# N-Arachidonoyl taurine

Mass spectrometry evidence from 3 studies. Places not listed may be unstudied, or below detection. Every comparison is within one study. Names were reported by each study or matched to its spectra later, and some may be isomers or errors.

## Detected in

  blood serum (Mus musculus) [2 studies]
  extensor digitorum longus muscle (Mus musculus) [1 study]
  soleus muscle (Mus musculus) [1 study]
  colon (Mus musculus) [1 study]